**Saccharomyces cerevisiae NOC4 (Nucleolar complex protein 4) [Q06512]**

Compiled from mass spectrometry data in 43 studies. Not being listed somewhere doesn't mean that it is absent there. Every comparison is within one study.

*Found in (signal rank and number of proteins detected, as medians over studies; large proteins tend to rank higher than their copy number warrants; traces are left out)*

- cultured cells — #1800 of 3600 (38 studies, middle half 1500 to 2300)

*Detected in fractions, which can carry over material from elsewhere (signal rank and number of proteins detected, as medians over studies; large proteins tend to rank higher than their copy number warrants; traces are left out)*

- cultured cells, chromatin — #490 of 4300 (2 studies, 400 to 580)
- cultured cells, ribosomes — #480 of 1900 (1 study)
- cultured cells, 78,000 g pellet — #600 of 2800 (1 study)
- cultured cells, 24,000 g pellet — #970 of 3400 (1 study)

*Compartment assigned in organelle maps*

- nucleus — yeast cells

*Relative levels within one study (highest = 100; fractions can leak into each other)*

- fractions of cultured cells: 78,000 g pellet 100, 24,000 g pellet 66, 1,000 g pellet 46, 12,000 g pellet 42, down to 3,000 g pellet 20

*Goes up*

- 2 h recovery vs YPE growth, wild type, in Saccharomyces cerevisiae cells: 2x (n=3)

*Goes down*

- tunicamycin (4 h) vs untreated, in wild-type Saccharomyces cerevisiae cells grown in SCD medium: 3.1x (n=4)
- rpn4 deletion vs wild type, both untreated, in wild-type Saccharomyces cerevisiae cells grown in SCD medium: 1.5x (n=4)
- tunicamycin (4 h) vs untreated, in rpn4 deletion cells, in wild-type Saccharomyces cerevisiae cells grown in SCD medium: 2.6x (n=4)
- nitrogen limitation (C/N 30) vs carbon limitation, in Saccharomyces cerevisiae chemostat cultures at dilution rate 0.2 per hour: 1.4x (n=2)
- nitrogen limitation (C/N 50) vs carbon limitation, in Saccharomyces cerevisiae chemostat cultures at dilution rate 0.2 per hour: 1.7x (n=2)
- Zeocin vs untreated, in wild-type cells, in chromatin fraction of alpha-factor G1-arrested Saccharomyces cerevisiae cells: 2x (n=3)
- desiccated and rehydrated soluble fraction vs total lysate, in clarified lysate of Saccharomyces cerevisiae BY4742 cells from log-phase culture: 1.7x (n=3)
- 8 mM DTT (2 h) vs untreated, in whole-cell homogenate of Saccharomyces cerevisiae (strain SSY122) cells grown in SCD medium: 1.5x (n=3)
- 2 ug/ml tunicamycin (3 h) vs untreated, in whole-cell homogenate of Saccharomyces cerevisiae (strain SSY122) cells grown in SCD medium: 1.8x (n=3)

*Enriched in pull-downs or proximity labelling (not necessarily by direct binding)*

- eGFP-Atg8 pull-down (wild-type Ede1) vs untagged control, in anti-GFP pull-downs from rapamycin-treated Saccharomyces cerevisiae cells: 4x (n=4)
- eGFP-Atg8 pull-down (Ede1 AIM mutant) vs untagged control, in anti-GFP pull-downs from rapamycin-treated Saccharomyces cerevisiae cells: 8x (n=4)
- Sgo1-6His-3Flag pull-down vs untagged control, in affinity purifications of Sgo1-6His-3Flag from Saccharomyces cerevisiae cells arrested in benomyl vs affinity purifications from Saccharomyces cerevisiae cells arrested in benomyl: quantified only in wild-type Sgo1 (n=3)
- Pwp2-GFP pull-down vs GFP alone, both with empty vector, in GFP-Trap pull-downs from baker's yeast cells: quantified only in Pwp2 ev (n=4)
- Pwp2-GFP pull-down vs GFP alone, both with b2-DHFR clogger induced, in GFP-Trap pull-downs from baker's yeast cells: quantified only in Pwp2 clogger (n=4)
- Utp18-GFP pull-down vs GFP alone, both with empty vector, in GFP-Trap pull-downs from baker's yeast cells: quantified only in Utp18 ev (n=4)
- Utp18-GFP pull-down vs GFP alone, both with b2-DHFR clogger induced, in GFP-Trap pull-downs from baker's yeast cells: quantified only in Utp18 clogger (n=4)